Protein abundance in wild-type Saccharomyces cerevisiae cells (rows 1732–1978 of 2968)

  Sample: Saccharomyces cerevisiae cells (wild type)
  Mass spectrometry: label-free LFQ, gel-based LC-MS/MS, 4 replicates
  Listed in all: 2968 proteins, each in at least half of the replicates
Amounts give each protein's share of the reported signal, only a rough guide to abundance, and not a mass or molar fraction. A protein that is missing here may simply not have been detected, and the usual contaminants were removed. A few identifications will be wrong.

rank	gene name	name	share (ppm)	seen in
1732	YML131W	Uncharacterized membrane protein YML131W	26	4/4
1733	UBX4	UBX domain-containing protein 4	26	4/4
1734	KRI1	Protein KRI1	26	4/4
1735	GAL11	Mediator of RNA polymerase II transcription subunit 15	26	4/4
1736	DET1	Broad-range acid phosphatase DET1	26	4/4
1737	CLC1	Clathrin light chain	26	4/4
1738	SSM4	ERAD-associated E3 ubiquitin-protein ligase DOA10	26	4/4
1739	CRH1	Congo red hypersensitive protein 1	26	4/4
1740	PEP3	Vacuolar membrane protein PEP3	26	4/4
1741	VPS17	Vacuolar protein sorting-associated protein 17	26	4/4
1742	MOT1	TATA-binding protein-associated factor MOT1	26	4/4
1743	RPN14	26S proteasome regulatory subunit RPN14	26	4/4
1744	YER010C	4-hydroxy-4-methyl-2-oxoglutarate aldolase	26	4/4
1745	NNR1	NAD(P)H-hydrate epimerase	26	4/4
1746	MAK11	Protein MAK11	26	4/4
1747	GCD14	tRNA (adenine(58)-N(1))-methyltransferase catalytic subunit TRM61	26	4/4
1748	HAL5	Serine/threonine-protein kinase HAL5	26	4/4
1749	BOL1	BolA-like protein 1	25	4/4
1750	NPY1	NAD-capped RNA hydrolase NPY1	25	4/4
1751	EXP1	ER export of PMA1 protein 1	25	4/4
1752	ECM32	Putative ATP-dependent RNA helicase ECM32	25	4/4
1753	FSH3	Family of serine hydrolases 3	25	4/4
1754	NUP116	Nucleoporin NUP116/NSP116	25	4/4
1755	DCS2	Inactive diphosphatase DCS2	25	4/4
1756	PIN4	RNA-binding protein PIN4	25	4/4
1757	NTE1	Lysophospholipase NTE1	25	4/4
1758	COX4	Cytochrome c oxidase subunit 4, mitochondrial	25	4/4
1759	YPR114W	Uncharacterized TLC domain-containing protein YPR114W	25	4/4
1760	UBP14	Ubiquitin carboxyl-terminal hydrolase 14	25	4/4
1761	NMD5	Nonsense-mediated mRNA decay protein 5	25	4/4
1762	YLR257W	Uncharacterized protein YLR257W	25	4/4
1763	HLJ1	Protein HLJ1	25	4/4
1764	MFT1	THO complex subunit MFT1	25	4/4
1765	PBS2	MAP kinase kinase PBS2	25	4/4
1766	NUP170	Nucleoporin NUP170	25	4/4
1767	SUB1	RNA polymerase II transcriptional coactivator SUB1	25	4/4
1768	SED5	Integral membrane protein SED5	25	4/4
1769	MAM33	Mitochondrial acidic protein MAM33	25	3/4
1770	HRR25	Casein kinase I homolog HRR25	25	4/4
1771	ALG5	Dolichyl-phosphate beta-glucosyltransferase	25	4/4
1772	UTP5	U3 small nucleolar RNA-associated protein 5	25	4/4
1773	REI1	Cytoplasmic 60S subunit biogenesis factor REI1	25	4/4
1774	ABZ1	Aminodeoxychorismate synthase	25	4/4
1775	SYH1	SMY2 homolog 2	25	4/4
1776	HDA1	Histone deacetylase HDA1	25	4/4
1777	DRS2	Phospholipid-transporting ATPase DRS2	25	4/4
1778	SIL1	Nucleotide exchange factor SIL1	25	4/4
1779	SEC1	Protein transport protein SEC1	24	4/4
1780	SIM1	Probable secreted beta-glucosidase SIM1	24	4/4
1781	RBD2	Rhomboid-type serine protease 2	24	4/4
1782	GPI17	GPI transamidase component GPI17	24	4/4
1783	CTS1	Endochitinase	24	4/4
1784	MYO4	Myosin-4	24	4/4
1785	TFB3	RNA polymerase II transcription factor B subunit 3	24	4/4
1786	YBR242W	5'-deoxynucleotidase YBR242W	24	4/4
1787	FPR2	Peptidyl-prolyl cis-trans isomerase FPR2	24	4/4
1788	RAD50	DNA repair protein RAD50	24	4/4
1789	ERV29	ER-derived vesicles protein ERV29	24	4/4
1790	NNR2	ATP-dependent (S)-NAD(P)H-hydrate dehydratase	24	4/4
1791	KEL3	Kelch repeat-containing protein 3	24	4/4
1792	MCX1	ATP-dependent clpX-like chaperone, mitochondrial	24	4/4
1793	ECM15	UPF0045 protein ECM15	24	4/4
1794	MLC2	Myosin light chain 2	24	4/4
1795	RRS1	Regulator of ribosome biosynthesis	24	4/4
1796	URH1	Uridine nucleosidase	24	4/4
1797	SEC5	Exocyst complex component SEC5	24	4/4
1798	PAR32	Protein PAR32	24	4/4
1799	COQ2	4-hydroxybenzoate polyprenyltransferase, mitochondrial	24	4/4
1800	YIL108W	Putative zinc metalloproteinase YIL108W	24	4/4
1801	YGR017W	Uncharacterized protein YGR017W	24	4/4
1802	ISW2	ISWI chromatin-remodeling complex ATPase ISW2	24	4/4
1803	ZIM17	Mitochondrial protein import protein ZIM17	24	4/4
1804	YEH2	Sterol esterase 2	24	3/4
1805	PHA2	Probable prephenate dehydratase	24	4/4
1806	IPI1	Pre-rRNA-processing protein IPI1	24	4/4
1807	POL12	DNA polymerase alpha subunit B	24	4/4
1808	PET123	Small ribosomal subunit protein mS26	24	4/4
1809	OST5	Dolichyl-diphosphooligosaccharide--protein glycosyltransferase subunit OST5	24	4/4
1810	MRPS5	Small ribosomal subunit protein uS5m	24	4/4
1811	SPE4	Spermine synthase SPE4	23	4/4
1812	RCF2	Respiratory supercomplex factor 2, mitochondrial	23	4/4
1813	WHI3	Protein WHI3	23	4/4
1814	PGA2	Processing of GAS1 and ALP protein 2	23	4/4
1815	MOT2	General negative regulator of transcription subunit 4	23	4/4
1816	MNP1	Large ribosomal subunit protein bL12m	23	4/4
1817	YSC84	Protein YSC84	23	4/4
1818	MRPS35	Small ribosomal subunit protein mS45	23	4/4
1819	SRP40	Suppressor protein SRP40	23	4/4
1820	RSM25	Small ribosomal subunit protein mS23	23	4/4
1821	CWH43	Protein CWH43	23	4/4
1822	PEX30	Peroxisomal membrane protein PEX30	23	4/4
1823	SRB2	Mediator of RNA polymerase II transcription subunit 20	23	4/4
1824	DIG1	Down-regulator of invasive growth 1	23	4/4
1825	ATP15	ATP synthase subunit epsilon, mitochondrial	23	4/4
1826	VOA1	V0 assembly protein 1	23	4/4
1827	ATF2	Alcohol O-acetyltransferase 2	23	4/4
1828	MRPS8	Small ribosomal subunit protein uS8m	23	4/4
1829	CYC7	Cytochrome c isoform 2	23	4/4
1830	MDL2	ATP-dependent permease MDL2, mitochondrial	23	4/4
1831	SPT7	SAGA complex subunit SPT7	23	4/4
1832	LSM12	Protein LSM12	23	4/4
1833	VPS35	Vacuolar protein sorting-associated protein 35	22	4/4
1834	YCR090C	UPF0587 protein YCR090C	22	4/4
1835	VPS75	Vacuolar protein sorting-associated protein 75	22	4/4
1836	ELP6	Elongator complex protein 6	22	4/4
1837	IML2	Inclusion body clearance protein IML2	22	4/4
1838	UTH1	Probable secreted beta-glucosidase UTH1	22	4/4
1839	ELF1	Transcription elongation factor 1	22	4/4
1840	COG4	Conserved oligomeric Golgi complex subunit 4	22	4/4
1841	TMA7	Translation machinery-associated protein 7	22	4/4
1842	ANT1	Peroxisomal adenine nucleotide transporter 1	22	4/4
1843	PTM1	Membrane protein PTM1	22	4/4
1844	SDS24	Protein SDS24	22	4/4
1845	GLC8	Protein GLC8	22	4/4
1846	YSY6	Protein YSY6	22	4/4
1847	RRP42	Exosome complex component RRP42	22	4/4
1848	ESF1	Pre-rRNA-processing protein ESF1	22	4/4
1849	RDL2	Thiosulfate sulfurtransferase RDL2, mitochondrial	22	4/4
1850	ELO2	Fatty acid elongase 2	22	3/4
1851	YNL040W	Putative alanyl-tRNA editing protein alaX	22	4/4
1852	CAB5	Dephospho-CoA kinase CAB5	22	4/4
1853	SET5	Histone-lysine N-methyltransferase SET5	22	4/4
1854	YML082W	Putative cystathionine gamma-synthase YML082W	22	4/4
1855	MIC60	MICOS complex subunit MIC60	22	4/4
1856	ZNG1	Zinc-regulated GTPase metalloprotein activator 1	22	4/4
1857	COG5	Conserved oligomeric Golgi complex subunit 5	22	4/4
1858	TAH18	NADPH-dependent diflavin oxidoreductase 1	22	4/4
1859	VBA4	Vacuolar basic amino acid transporter 4	22	4/4
1860	MDE1	Methylthioribulose-1-phosphate dehydratase	22	4/4
1861	CUS1	Cold sensitive U2 snRNA suppressor 1	22	4/4
1862	CTK1	CTD kinase subunit alpha	22	4/4
1863	CUE1	Coupling of ubiquitin conjugation to ER degradation protein 1	22	4/4
1864	MRPL16	Large ribosomal subunit protein uL16m	22	4/4
1865	RPP1	Ribonuclease P/MRP protein subunit RPP1	22	4/4
1866	GCN5	Histone acetyltransferase GCN5	22	4/4
1867	REP2	Partitioning protein REP2	22	4/4
1868	HPR1	THO complex subunit HPR1	22	4/4
1869	TY2B-B/TY2B-F/TY2B-DR2/…	Transposon Ty2-B Gag-Pol polyprotein	22	4/4
1870	PTP1	Tyrosine-protein phosphatase 1	22	4/4
1871	TOS1	Probable circularly permuted 1,3-beta-glucanase TOS1	21	4/4
1872	UBX7	UBX domain-containing protein 7	21	4/4
1873	ENT2	Epsin-2	21	4/4
1874	YDL144C	Uncharacterized protein YDL144C	21	4/4
1875	IES1	Ino eighty subunit 1	21	4/4
1876	SYO1	Synchronized import protein 1	21	4/4
1877	YJR142W	Uncharacterized protein YJR142W	21	4/4
1878	YGR026W	Uncharacterized membrane protein YGR026W	21	4/4
1879	TFA1	Transcription initiation factor IIE subunit alpha	21	4/4
1880	TAF4	Transcription initiation factor TFIID subunit 4	21	4/4
1881	CEM1	3-oxoacyl-[acyl-carrier-protein] synthase homolog	21	4/4
1882	NUP120	Nucleoporin NUP120	21	4/4
1883	POL3	DNA polymerase delta catalytic subunit	21	4/4
1884	YNL015W	PBI2 SGDID:S000004960, Chr XIV from 605384-605611, Genome Release 64-2-1, Verified ORF, Cytosolic inhibitor of vacuolar proteinase B (PRB1)	21	4/4
1885	CPT1	Cholinephosphotransferase 1	21	3/4
1886	PAM17	Presequence translocated-associated motor subunit PAM17, mitochondrial	21	4/4
1887	POL1	DNA polymerase alpha catalytic subunit A	21	4/4
1888	SRB4	Mediator of RNA polymerase II transcription subunit 17	21	4/4
1889	GRX8	Glutaredoxin-8	21	4/4
1890	LNP1	Endoplasmic reticulum junction formation protein lunapark	21	4/4
1891	SPT4	Transcription elongation factor SPT4	21	4/4
1892	PFD1	Prefoldin subunit 1	21	4/4
1893	PNG1	Peptide-N(4)-(N-acetyl-beta-glucosaminyl)asparagine amidase	21	4/4
1894	RSM26	Small ribosomal subunit protein mS42	21	4/4
1895	LEM3	Phospholipid-transporting ATPase accessory subunit LEM3	21	4/4
1896	RXT2	Transcriptional regulatory protein RXT2	21	4/4
1897	YBP1	YAP1-binding protein 1	21	4/4
1898	YLL032C	KH domain-containing protein YLL032C	21	4/4
1899	COX20	Cytochrome c oxidase assembly protein COX20, mitochondrial	21	4/4
1900	DID4	DOA4-independent degradation protein 4	20	4/4
1901	ARL1	ADP-ribosylation factor-like protein 1	20	4/4
1902	ALG9	Alpha-1,2-mannosyltransferase ALG9	20	4/4
1903	NUP84	Nucleoporin NUP84	20	4/4
1904	UTP11	U3 small nucleolar RNA-associated protein 11	20	4/4
1905	UTP14	U3 small nucleolar RNA-associated protein 14	20	4/4
1906	REG1	Resistance to glucose repression protein 1	20	4/4
1907	GTR2	GTP-binding protein GTR2	20	4/4
1908	UTR1	NAD(+) kinase	20	4/4
1909	TRS120	Trafficking protein particle complex II-specific subunit 120	20	4/4
1910	NAS2	Probable 26S proteasome regulatory subunit p27	20	4/4
1911	TIP20	Protein transport protein TIP20	20	4/4
1912	ALG1	Chitobiosyldiphosphodolichol beta-mannosyltransferase	20	4/4
1913	WHI2	Growth regulation protein	20	4/4
1914	KTR7	Probable mannosyltransferase KTR7	20	4/4
1915	SMC4	Structural maintenance of chromosomes protein 4	20	4/4
1916	TAF2	Transcription initiation factor TFIID subunit 2	20	3/4
1917	TPM2	Tropomyosin-2	20	4/4
1918	PCF11	Protein PCF11	20	4/4
1919	SRC1	Inner nuclear membrane protein SRC1	20	4/4
1920	SMY2	Protein SMY2	20	4/4
1921	SEC22	Protein transport protein SEC22	20	4/4
1922	CBP6	Cytochrome B pre-mRNA-processing protein 6	20	4/4
1923	PGD1	Mediator of RNA polymerase II transcription subunit 3	20	4/4
1924	THI80	Thiamine pyrophosphokinase	20	4/4
1925	GAA1	GPI transamidase component GAA1	20	4/4
1926	GIM4	Prefoldin subunit 2	20	4/4
1927	YSH1	Endoribonuclease YSH1	20	4/4
1928	NOP6	Nucleolar protein 6	20	4/4
1929	STU2	Protein STU2	20	4/4
1930	SUR7	Protein SUR7	20	4/4
1931	FMP27	Protein FMP27, mitochondrial	20	4/4
1932	YPR147C	Lipid droplet-associated triacylglycerol lipase	20	4/4
1933	LRO1	Phospholipid:diacylglycerol acyltransferase	20	4/4
1934	PBA1	Proteasome chaperone 1	20	4/4
1935	APA2	Diadenosine 5',5'''-P1,P4-tetraphosphate phosphorylase 2	19	4/4
1936	KCS1	Inositol hexakisphosphate kinase 1	19	4/4
1937	BUD23	18S rRNA (guanine(1575)-N(7))-methyltransferase	19	4/4
1938	AKL1	Serine/threonine-protein kinase AKL1	19	4/4
1939	SGD1	Suppressor of glycerol defect protein 1	19	4/4
1940	NYV1	Vacuolar v-SNARE NYV1	19	4/4
1941	UTR2	Congo red hypersensitive protein 2	19	4/4
1942	FAP7	Adenylate kinase isoenzyme 6 homolog FAP7	19	4/4
1943	MDG1	Signal transduction protein MDG1	19	4/4
1944	SOL1	6-phosphogluconolactonase-like protein 1	19	4/4
1945	NGL2	RNA exonuclease NGL2	19	4/4
1946	RUD3	GRIP domain-containing protein RUD3	19	4/4
1947	YPL067C	Uncharacterized protein YPL067C	19	4/4
1948	GAS3	Probable 1,3-beta-glucanosyltransferase GAS3	19	4/4
1949	MRP51	Small ribosomal subunit protein bS1m	19	4/4
1950	VAC14	Vacuole morphology and inheritance protein 14	19	4/4
1951	SOL4	6-phosphogluconolactonase 4	19	4/4
1952	NRK1	Nicotinamide riboside kinase	19	4/4
1953	SCD6	Protein SCD6	19	4/4
1954	TPO3	Polyamine transporter 3	19	4/4
1955	YRA2	RNA annealing protein YRA2	19	4/4
1956	PXP1	2-hydroxyacyl-CoA lyase	19	4/4
1957	LAA1	AP-1 accessory protein LAA1	19	4/4
1958	MIT1	Transcriptional regulator MIT1	19	4/4
1959	PDE1	3',5'-cyclic-nucleotide phosphodiesterase 1	19	4/4
1960	RCY1	Recyclin-1	19	4/4
1961	AAT1	Aspartate aminotransferase, mitochondrial	19	4/4
1962	YPL245W	Uncharacterized protein YPL245W	19	4/4
1963	HRD3	ERAD-associated E3 ubiquitin-protein ligase component HRD3	19	4/4
1964	SPC1	Signal peptidase complex subunit 1	19	4/4
1965	PHO4	Phosphate system positive regulatory protein PHO4	19	4/4
1966	RIP1	Cytochrome b-c1 complex subunit Rieske, mitochondrial	19	4/4
1967	YMR209C	Uncharacterized protein YMR209C	19	4/4
1968	RSC6	Chromatin structure-remodeling complex protein RSC6	19	4/4
1969	YOR238W	Uncharacterized protein YOR238W	19	4/4
1970	SUA7	Transcription initiation factor IIB	19	4/4
1971	SIT4	Serine/threonine-protein phosphatase PP1-1	19	4/4
1972	LSM2	LSM complex subunit LSM2	19	4/4
1973	AFG1	Protein AFG1	19	4/4
1974	SLH1	RQC trigger complex helicase SLH1	19	4/4
1975	EMC3	ER membrane protein complex subunit 3	19	4/4
1976	ERP2	Protein ERP2	19	4/4
1977	FBP26	Fructose-2,6-bisphosphatase	19	4/4
1978	QCR8	Cytochrome b-c1 complex subunit 8, mitochondrial	19	4/4